Title: Sus scrofa Neurofibromin 1 (NF1)

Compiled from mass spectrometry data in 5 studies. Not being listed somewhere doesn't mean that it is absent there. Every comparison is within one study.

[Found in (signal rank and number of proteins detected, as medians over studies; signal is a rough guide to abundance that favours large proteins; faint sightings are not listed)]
  caudate nucleus — #1700 of 5100 (1 study)
  anterior pituitary cells — #2400 of 6400 (1 study)
  granulosa cells — #2200 of 4300 (1 study)
  pancreatic ductal organoids — #3400 of 8300 (1 study)
  cerebral cortex — #2500 of 4600 (1 study)
  lung — #3400 of 6100 (1 study)